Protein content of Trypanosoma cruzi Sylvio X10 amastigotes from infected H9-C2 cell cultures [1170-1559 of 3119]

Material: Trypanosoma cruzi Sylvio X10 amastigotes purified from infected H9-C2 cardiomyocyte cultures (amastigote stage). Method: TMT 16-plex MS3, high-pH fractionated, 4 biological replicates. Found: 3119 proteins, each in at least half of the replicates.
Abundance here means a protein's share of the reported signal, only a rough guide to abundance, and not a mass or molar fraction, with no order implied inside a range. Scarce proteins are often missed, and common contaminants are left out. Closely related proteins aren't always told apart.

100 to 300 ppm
gene	description
A0A0A7DWG6	82-kDa surface antigen
ABCG1	ABCG1 protein
AdK5	Adenylate kinase 5
C3747_100g81	Uncharacterized protein
C3747_103g120	Flagellum attachment zone protein 14
C3747_103g77	Putative Thioesterase superfamily
C3747_107g50	Putative retrotransposon hot spot (RHS) protein
C3747_111g832c	Uncharacterized protein
C3747_115g134	Uncharacterized protein
C3747_117g57	UBL3-like ubiquitin domain-containing protein
C3747_12g339	Putative U5 small nuclear ribonucleoprotein component
C3747_12g340	Eukaryotic translation initiation factor 3 subunit k
C3747_137g71	Serine/threonine-protein phosphatase
C3747_13g41	Putative arginine N-methyltransferase
C3747_140g34	Uncharacterized protein
C3747_146g100	cytochrome-b5 reductase
C3747_146g13	Putative 60S ribosomal protein L13a
C3747_155g32	RNA-binding protein NOB1
C3747_16g216	Uncharacterized protein
C3747_171g46	60S ribosomal protein L7a
C3747_187g137c	Uncharacterized protein
C3747_193g39	Cyclic nucleotide-binding domain-containing protein
C3747_193g74	Putative ABC transporter
C3747_19g123	Putative selenophosphate synthetase
C3747_1g395	CAAX prenyl protease
C3747_23g130	Uncharacterized protein
C3747_249g4	Uncharacterized protein
C3747_252g6	TerD domain-containing protein
C3747_273g32	Putative retrotransposon hot spot protein (RHS)
C3747_283g20	Protein kinase domain
C3747_28g19	valine--tRNA ligase
C3747_28g227	Aldehyde dehydrogenase
C3747_28g85	Reticulon-like protein
C3747_29g206	TPR protein
C3747_2g257	Plastid-encoded RNA polymerase subunit alpha
C3747_2g43	RING-type E3 ubiquitin transferase
C3747_2g535	AP complex subunit sigma
C3747_32g278	Putative cytochrome b-domain protein
C3747_359g8	Putative syntaxin
C3747_36g159	Putative prefoldin subunit
C3747_412g78c	Putative DNA-directed RNA polymerase subunit
C3747_41g1242c	Prefoldin subunit
C3747_44g21	Putative cytoplasmic translation machinery associated protein
C3747_47g117	UBX domain-containing protein
C3747_47g127	Uncharacterized protein
C3747_4g703	Glutathione peroxidase
C3747_4g721	protein disulfide-isomerase
C3747_55g89	Nuclear RNA binding domain
C3747_57g54	PDZ domain-containing protein
C3747_58g59c	Putative RNA-binding protein
C3747_60g68	guanylate kinase
C3747_62g760c	Putative 60S ribosomal protein L30
C3747_69g114	Uncharacterized protein
C3747_6g225	Uncharacterized protein
C3747_70g574c	Uncharacterized protein
C3747_73g169	Putative TPR-repeat-containing chaperone protein DNAJ
C3747_91g73	Spindle assembly abnormal protein 6 N-terminal domain-containing protein
C3747_98g95	Putative ATP-dependent zinc metallopeptidase
C3747_9g147	Kinesin
C3747_9g412	Nuclear RNA export factor 1/2
C4B63_102g43	Hypoxanthine phosphoribosyltransferase
C4B63_104g103	Putative zinc transporter
C4B63_10g125	Ankyrin repeat protein
C4B63_10g126	Uncharacterized protein
C4B63_10g131	EF-hand domain-containing protein
C4B63_10g303	Transmembrane 9 superfamily member
C4B63_10g497	Protein transport protein Sec24A
C4B63_10g507	Plastid-encoded RNA polymerase subunit alpha
C4B63_11g491	Trypanothione synthetase
C4B63_11g98	TRF-Interacting Factor 2
C4B63_123g35	HEAT repeat-containing protein 1
C4B63_127g61	RING-type domain-containing protein
C4B63_128g43	adenylate cyclase
C4B63_128g49	RNA helicase
C4B63_12g294	Putative intraflagellar transport protein A1
C4B63_12g315	MPN domain-containing protein
C4B63_13g1060c	Uncharacterized protein
C4B63_13g258	Protein MEMO1
C4B63_13g295	Putative pumilio/PUF RNA binding protein 6
C4B63_13g296	Uncharacterized protein
C4B63_141g14	Putative retrotransposon hot spot (RHS) protein
C4B63_143g33	Putative inorganic polyphosphate/ATP-NAD kinase
C4B63_148g25	Chaperonin HSP60, mitochondrial
C4B63_148g29	Survival motor neuron Tudor domain-containing protein
C4B63_14g218	Pentacotripeptide-repeat region of PRORP domain-containing protein
C4B63_151g48	Putative retrotransposon hot spot (RHS) protein
C4B63_162g21	Putative retrotransposon hot spot protein (RHS,)
C4B63_16g161	STAS domain-containing protein
C4B63_16g95	RNA helicase
C4B63_175g16	Pre-mRNA-processing factor 19
C4B63_17g103	Putative kinetoplast polyadenylation/uridylation factor 2
C4B63_17g216	Putative DnaJ
C4B63_17g22	Putative Ras-related protein Rab4
C4B63_17g96	Dynein intermediate chain 1, axonemal
C4B63_184g39	Putative heat shock protein DNAJ
C4B63_186g10	Putative G5-interacting protein
C4B63_188g47	Uncharacterized protein
C4B63_18g171	Putative ATP synthase, epsilon chain
C4B63_18g208	Meiosis-specific nuclear structural protein 1
C4B63_18g210	Translocon-associated protein subunit beta
C4B63_18g57	Abnormal spindle-like microcephaly-associated protein ASH domain-containing protein
C4B63_196g28	Uncharacterized protein
C4B63_19g207	Putative calpain-like cysteine peptidase
C4B63_208g24	Putative nucleoporin (NUP54/57)
C4B63_20g226	Importin N-terminal domain-containing protein
C4B63_20g61	Uncharacterized protein
C4B63_212g15	PDZ domain-containing protein
C4B63_21g250	Putative leucine-rich repeat protein
C4B63_21g251	Uncharacterized protein
C4B63_224g23	Putative metacaspase
C4B63_22g77	Uncharacterized protein
C4B63_22g87	Transcription elongation factor 1 homolog
C4B63_230g26	Threonylcarbamoyl-AMP synthase
C4B63_24g1258c	Uncharacterized protein
C4B63_24g202	Flagellar attachment zone protein 1 conserved domain-containing protein
C4B63_24g218	PQ loop repeat protein
C4B63_25g228	Phosphoribulokinase/uridine kinase domain-containing protein
C4B63_25g229	Uncharacterized protein
C4B63_25g240	Putative Macro domain containing protein
C4B63_25g254	Uncharacterized protein
C4B63_25g324	C2H2-type domain-containing protein
C4B63_26g188	Prostaglandin F2alpha synthase
C4B63_26g206	glutamine--tRNA ligase
C4B63_27g197	Uncharacterized protein
C4B63_28g48	Putative transcription elongation factor
C4B63_29g175	Uncharacterized protein
C4B63_29g179	V-type proton ATPase subunit
C4B63_2g1360c	Glycine cleavage system H protein
C4B63_2g311	Uncharacterized protein
C4B63_2g355	Nuclear protein
C4B63_2g388	Protein HGH1 homolog
C4B63_2g553	BRO1 domain-containing protein
C4B63_2g569	BAR domain-containing protein
C4B63_2g729	Structural maintenance of chromosomes protein
C4B63_2g757	U2A'/phosphoprotein 32 family A C-terminal domain-containing protein
C4B63_2g768	RRM domain-containing protein
C4B63_30g190	Putative 60S ribosomal protein L23a
C4B63_31g109	Putative ribose-phosphate pyrophosphokinase
C4B63_31g119	Putative trans-sialidase, Group II
C4B63_31g269	Putative fucose kinase
C4B63_31g447c	Putative ADG1-like protein
C4B63_31g46	Structural maintenance of chromosomes protein
C4B63_31g56	Putative phosphoglycerate mutase protein
C4B63_32g213	Uncharacterized protein
C4B63_32g47	RRM domain-containing protein
C4B63_330g12	Eukaryotic translation initiation factor 4E-4
C4B63_34g317	Uncharacterized protein
C4B63_351g27c	DUF1935 domain-containing protein
C4B63_35g116	N-terminal region of Chorein, a TM vesicle-mediated sorter family protein
C4B63_35g375	Uncharacterized protein
C4B63_38g167	Putative spermidine synthase
C4B63_38g80	Uncharacterized protein
C4B63_39g311	Nucleoporin
C4B63_41g144	Putative CCR4-NOT transcription complex subunit 2
C4B63_42g178	histidine--tRNA ligase
C4B63_42g245	Protein YIPF
C4B63_42g60	Putative amastin
C4B63_42g82	Putative RNA-binding protein
C4B63_44g149	ubiquitinyl hydrolase 1
C4B63_45g136	Protein kinase domain-containing protein
C4B63_46g39	Putative ABC transporter
C4B63_46g86	DUF155 domain-containing protein
C4B63_47g44	Uncharacterized protein
C4B63_47g71	Putative Voltage-dependent calcium channel subunit
C4B63_483g4	Putative retrotransposon hot spot (RHS) protein
C4B63_48g25	WW domain-containing protein
C4B63_49g113	F-box and WD40 domain containing protein
C4B63_49g136	glutathione-specific gamma-glutamylcyclotransferase
C4B63_49g183	Uncharacterized protein
C4B63_4g200	Uncharacterized protein
C4B63_4g233	PhoD-like phosphatase metallophosphatase domain-containing protein
C4B63_4g432	Putative intraflagellar transport protein 80
C4B63_4g459	DUF6787 domain-containing protein
C4B63_4g462	Putative arginase
C4B63_50g6	Conserved oligomeric Golgi complex subunit 7
C4B63_51g86	C2 domain-containing protein
C4B63_51g96	Uncharacterized protein
C4B63_52g137	CSD domain-containing protein
C4B63_52g168	Uncharacterized protein
C4B63_52g177	Putative glutathione-S-transferase/glutaredoxin
C4B63_56g148c	Uncharacterized protein
C4B63_56g151	Uncharacterized protein
C4B63_57g101	ENTH domain-containing protein
C4B63_58g111	Vacuolar protein sorting-associated protein 51 homolog
C4B63_59g118	ribose-phosphate diphosphokinase
C4B63_61g72	Uncharacterized protein
C4B63_63g41	Putative replication factor C, subunit 3
C4B63_6g259	Translation initiation factor eIF2B subunit gamma
C4B63_6g532	Saccharopine dehydrogenase NADP binding domain-containing protein
C4B63_78g45	EF-hand domain-containing protein
C4B63_79g87	phosphoglucomutase (alpha-D-glucose-1,6-bisphosphate-dependent)
C4B63_7g146	Uncharacterized protein
C4B63_7g147	Uncharacterized protein
C4B63_7g234	Signal recognition particle subunit SRP68
C4B63_7g251	EF-hand domain-containing protein
C4B63_7g318	Peroxisomal ATPase PEX1
C4B63_7g380	non-specific serine/threonine protein kinase
C4B63_80g16	Uncharacterized protein
C4B63_81g59	Glucokinase
C4B63_83g76	Putative Isoprenylcysteine alpha-carbonyl methylesterase
C4B63_87g5	Transmembrane 9 superfamily member
C4B63_89g48	Mitochondrial RNA binding complex 1 subunit
C4B63_8g47	Putative telomerase component
C4B63_8g505	ER membrane protein complex subunit 7 beta-sandwich domain-containing protein
C4B63_95g19	Putative AMP deaminase
C4B63_95g55	Putative ubiquitin-like protein
C4B63_9g293	Alpha-MPP
ECC02_000417	EF-hand domain-containing protein
ECC02_000697	Succinate dehydrogenase subunit
ECC02_001915	Intraflagellar transport protein 57/55
ECC02_004874	EF-hand domain-containing protein
ECC02_008011	Cyclic nucleotide-binding domain-containing protein
ECC02_009756	Long-chain-fatty-acid-CoA ligase protein
ECC02_010820	Sialidase domain-containing protein
EIF6	Eukaryotic translation initiation factor 6
MOQ_001404	Cullin 2, putative
MOQ_002933	ABC transporter domain-containing protein
MOQ_003156	Serine/threonine protein kinase, putative,protein kinase, putative
MOQ_003329	Proteasome regulatory non-ATPase subunit 11
MOQ_004308	BRCT domain-containing protein
MOQ_007661	Phospholipid/glycerol acyltransferase domain-containing protein
MOQ_009306	NADP-dependent alcohol hydrogenase, putative
MOQ_009355	Uncharacterized protein
O00822	Large ribosomal subunit protein eL28
p23B	p23B protein
P26795	Large ribosomal subunit protein P2-B
Q5XLF1	Paraflagellar rod protein PFR5
Q8MZQ5	Gp72 protein
Q9NB56	Cruzipain
Tc00.1047053503541.40	Uncharacterized protein
Tc00.1047053503865.60	Uncharacterized protein
Tc00.1047053504105.190	Gamma-soluble NSF attachment protein
Tc00.1047053504867.40	Acetyltransferase, putative
Tc00.1047053506007.40	Mitogen-activated protein kinase
Tc00.1047053506201.70	Serine/threonine-protein phosphatase
Tc00.1047053506213.80	60S ribosomal protein L17, putative
Tc00.1047053506235.10	Eukaryotic translation initiation factor 5B
Tc00.1047053506405.149	Ribosomal protein L21E (60S), putative
Tc00.1047053506475.130	Uncharacterized protein
Tc00.1047053506583.60	Elongation factor G, mitochondrial
Tc00.1047053506625.210	HMG box domain-containing protein
Tc00.1047053506727.80	Guanine nucleotide-binding protein subunit beta-like protein
Tc00.1047053506869.60	Protein kinase, putative
Tc00.1047053506871.40	Bardet-Biedl syndrome 9 protein
Tc00.1047053506895.10	Band 7 domain-containing protein
Tc00.1047053507019.80	PDZ domain-containing protein
Tc00.1047053507053.140	Uncharacterized protein
Tc00.1047053507159.30	Uncharacterized protein
Tc00.1047053507165.30	EF-hand domain-containing protein
Tc00.1047053507209.10	Small nuclear ribonucleoprotein protein, putative
Tc00.1047053507491.59	Ubiquitin-fold modifier 1
Tc00.1047053507583.20	Nucleolar protein, putative
Tc00.1047053507625.183	Longin domain-containing protein
Tc00.1047053507677.50	Uncharacterized protein
Tc00.1047053507915.10	Uncharacterized protein
Tc00.1047053508257.220	Expression site-associated gene (ESAG-like) protein, putative
Tc00.1047053508461.174	Splicing factor 3B subunit 10
Tc00.1047053508461.500	Large ribosomal subunit protein uL15
Tc00.1047053508593.110	Arginine N-methyltransferase, putative
Tc00.1047053508637.150	Ribonuclease L inhibitor, putative
Tc00.1047053508661.34	Mitochondrial ATP synthase epsilon chain
Tc00.1047053508785.10	Metaxin glutathione S-transferase domain-containing protein
Tc00.1047053508899.110	Actin-related protein 2, putative
Tc00.1047053508909.140	Uncharacterized protein
Tc00.1047053508919.50	Inosine/uridine-preferring nucleoside hydrolase domain-containing protein
Tc00.1047053509209.10	Protein RER1
Tc00.1047053509213.70	Ribulose-phosphate 3-epimerase
Tc00.1047053509231.23	Uncharacterized protein
Tc00.1047053509351.4	Ribosomal protein L38, putative
Tc00.1047053509353.60	Calmodulin, putative
Tc00.1047053509671.90	COP-coated vesicle membrane protein gp25L, putative
Tc00.1047053509767.70	V-type proton ATPase subunit a
Tc00.1047053509999.70	Uncharacterized protein
Tc00.1047053510055.60	Methyltransferase
Tc00.1047053510329.170	Importin N-terminal domain-containing protein
Tc00.1047053510355.269	Cytochrome b5, putative
Tc00.1047053510645.20	Nuclear transcription factor, putative
Tc00.1047053510817.60	Lysine decarboxylase-like protein
Tc00.1047053510877.120	NADPH-dependent FMN/FAD containing oxidoreductase, putative
Tc00.1047053511015.20	Ribosomal protein S29, putative
Tc00.1047053511025.10	Cytoplasmic dynein 2 light intermediate chain 1
Tc00.1047053511047.40	NADH-cytochrome b5 reductase
Tc00.1047053511277.350	Tubulin-specific chaperone, putative
Tc00.1047053511323.60	Uncharacterized protein
Tc00.1047053511583.40	Tricarboxylate carrier, putative
Tc00.1047053511727.140	phenylalanine--tRNA ligase
Tc00.1047053511825.63	peptidylprolyl isomerase
Tc00.1047053511911.110	ATP-dependent RNA helicase
tccb	Cathepsin B-like protease
TCDM_00002	Uncharacterized protein
TCDM_00017	SET domain-containing protein
TCDM_00422	Syntaxin 5
TCDM_00502	non-specific serine/threonine protein kinase
TCDM_00560	Methionine aminopeptidase
TCDM_00571	Extracellular receptor
TCDM_00683	MIF4G domain-containing protein
TCDM_00752	SUI1 domain-containing protein
TCDM_00967	Cytochrome c oxidase assembly factor
TCDM_01153	C3H1-type domain-containing protein
TCDM_01199	Vacuolar protein sorting-associated protein
TCDM_01225	Dolichol-phosphate mannosyltransferase subunit 1
TCDM_01271	RRM domain-containing protein
TCDM_01282	Glucosidase 2 subunit beta
TCDM_01425	Ras-related protein Rab-28
TCDM_01445	p1/s1 nuclease
TCDM_01477	Ubiquitin hydrolase
TCDM_01515	dTDP-glucose 4,6-dehydratase
TCDM_01596	Cilia- and flagella-associated protein 91
TCDM_01633	Present in the outer mitochondrial membrane proteome 13
TCDM_01713	Calcium-transporting ATPase
TCDM_01806	Uncharacterized protein
TCDM_01843	Lanosterol synthase
TCDM_02024	SUI1 domain-containing protein
TCDM_02137	Aldehyde dehydrogenase
TCDM_02151	Chaperonin HSP60/CNP60
TCDM_02253	Cell division control protein 73 C-terminal domain-containing protein
TCDM_02281	Short-chain dehydrogenase
TCDM_02419	5-oxoprolinase
TCDM_02859	Radial spoke protein 3
TCDM_02885	Phosphoribosylpyrophosphate synthetase
TCDM_02918	Dispersed protein family protein 1 (DGF-1)
TCDM_02938	Branchpoint-bridging protein
TCDM_03128	DNA topoisomerase 2
TCDM_03219	Uncharacterized protein
TCDM_03239	Endonuclease G
TCDM_03291	Uncharacterized protein
TCDM_03354	Flagellar Member 5
TCDM_03439	Uncharacterized protein
TCDM_03448	Protein kinase domain-containing protein
TCDM_03499	Defective in cullin neddylation protein
TCDM_03750	Cilia-and flagella-associated protein 96
TCDM_04007	Protein phosphatase
TCDM_04055	Conserved oligomeric Golgi complex subunit 6
TCDM_04169	Prokaryotic-type class I peptide chain release factors domain-containing protein
TCDM_04218	Choline dehydrogenase
TCDM_04273	Uncharacterized protein
TCDM_04340	Uncharacterized protein
TCDM_04378	Uncharacterized protein
TCDM_04471	C3H1-type domain-containing protein
TCDM_04558	C3H1-type domain-containing protein
TCDM_04587	DNA repair protein RAD50
TCDM_04784	RNA helicase
TCDM_04857	Multidrug resistance protein E
TCDM_04999	SMP-LTD domain-containing protein
TCDM_05104	UDP-GlcNAc:polypeptide N-acetylglucosaminyltransferase
TCDM_05191	Thioredoxin domain-containing protein
TCDM_05529	PDEase domain-containing protein
TCDM_05797	Dynein axonemal assembly factor 4
TCDM_05909	VWFA domain-containing protein
TCDM_06028	Peptidase S54 rhomboid domain-containing protein
TCDM_06071	3-ketoacyl-CoA reductase
TCDM_06084	Ubiquitin-like domain-containing protein
TCDM_06219	DNA-damage inducible protein DDI1-like protein
TCDM_06371	Mitochondrial DEAD box protein
TCDM_06643	Flagellar attachment zone protein 1 conserved domain-containing protein
TCDM_06738	Regulatory subunit of protein kinase a-like protein
TCDM_06747	Uncharacterized protein
TCDM_06823	SEP domain-containing protein
TCDM_06989	U-box domain-containing protein
TCDM_07010	HMG box domain-containing protein
TCDM_07302	Mitochondrial ATP-dependent zinc metallopeptidase
TCDM_07303	SET domain-containing protein
TCDM_07382	Mucin-associated surface protein (MASP)
TCDM_07681	C2 NT-type domain-containing protein
TCDM_07712	Tetratricopeptide repeat protein 21B
TCDM_07735	SURF1-like protein
TCDM_07856	Dynein heavy chain
TCDM_07917	Fibronectin type-III domain-containing protein
TCDM_08279	Acid phosphatase
TCDM_08498	Ubiquitin-like domain-containing protein
TCDM_08680	Trichohyalin-plectin-homology domain-containing protein
TCDM_08783	Phosphatidylinositol 4-phosphate 5-kinase
TCDM_08893	Aminoglycoside phosphotransferase domain-containing protein
TCDM_09440	Poly(A) export protein
TCDM_09604	Pep3/Vps18/deep orange beta-propeller domain-containing protein
TCDM_09736	3-methylcrotonyl-CoA carboxylase
TCDM_09818	Fe2OG dioxygenase domain-containing protein
TCDM_10416	Uncharacterized protein
TCDM_11033	Retrotransposon hot spot (RHS) protein
TCDM_13639	DUF3456 domain-containing protein
TCDM_13865	Nucleoplasmin-like domain-containing protein
TCDM_13998	Uncharacterized protein
TCDM_14097	EF-hand domain-containing protein
TCDM_14166	Clathrin heavy chain
TCDM_14229	DNA-directed RNA polymerase II/III subunit
TCDM_14300	Uncharacterized protein
TCDM_14369	Ubiquitin
TCDM_14453	Ribose 5-phosphate isomerase
TCDM_14490	QA-SNARE protein
TCDM_14514	RNA polymerase-like protein